## Coiled-coil domain-containing protein 66 (CCDC66) in Homo sapiens

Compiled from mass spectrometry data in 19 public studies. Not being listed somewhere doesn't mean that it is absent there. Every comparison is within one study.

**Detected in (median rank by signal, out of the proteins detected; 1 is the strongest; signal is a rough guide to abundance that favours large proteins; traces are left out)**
  Mast97 cells — #1800 of 8700 (1 study)
  MAST109 cells — #1800 of 8700 (1 study)
  KCNR cells — #2600 of 8700 (1 study)
  NT2-D1 cells — #2300 of 4800 (1 study)
  lymphoma cell lines — #3300 of 9100 (1 study)
  heart left ventricle — #1800 of 2500 (1 study)
  differentiated neural progenitor cells — #3500 of 5900 (1 study)
  SEM cells — #4600 of 8100 (1 study)
  melanoma — #4400 of 7300 (1 study)
  Jurkat cells — #5000 of 7700 (1 study)

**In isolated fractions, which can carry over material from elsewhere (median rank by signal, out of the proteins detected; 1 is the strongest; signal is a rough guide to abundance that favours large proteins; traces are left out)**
  N/TERT keratinocytes, culture medium — #200 of 740 (1 study)

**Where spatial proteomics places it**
  centrosome — HEK293 cells

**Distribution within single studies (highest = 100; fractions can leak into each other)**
  SUM185PE cells 100, HCC1599 cells 99, MDA-MB-468 cells 81, HCC2157 cells 54, down to BT-549 cells 36

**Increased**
  human ASC/TERT1 adipose-derived mesenchymal stem cells carrying an empty vector; osteogenic induction for 14 days vs growth medium (day 0), mock control cells: quantified only in mock day 14 (n=3)
  esophageal biopsies from humans; Barrett's esophagus vs normal esophagus: 5.1x (n=5)
  human HEK293T cells; MG132 vs DMSO in complete medium: 2.7x (n=4)
  human HEK293T cells; MLN4924 vs DMSO in complete medium: 1.7x (n=4)
  human induced pluripotent stem cells differentiated into keratinocytes in culture; passage 0 vs day 17 of differentiation: quantified only in Passage 0 (n=5)

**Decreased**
  human DLD-1 colorectal cancer cells; WEHI-092 (10 µM, 6 h) vs DMSO: quantified only in DMSO 6 h (n=5)
  human DLD-1 colorectal adenocarcinoma cells; WEHI-092 (6 h) vs DMSO: quantified only in control 6 h (n=5)

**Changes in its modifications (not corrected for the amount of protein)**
  S797 phosphorylation (A2RUB6): human A549 cells; HBSS starvation (1 h) vs fed DMEM: 1.6x lower (n=6)
  S797 phosphorylation (A2RUB6): human pluripotent stem cells differentiating into cerebral organoids; 4 days vs 0 min of differentiation: 1.9x lower (n=4)
  S797 phosphorylation (A2RUB6): human pluripotent stem cells differentiating into cerebral organoids; 8 days vs 0 min of differentiation: 1.4x lower (n=4)
  T48 and/or T50 phosphorylation (A2RUB6): human Jurkat T cells; activation for 18 h vs unstimulated: 1.8x lower (n=3)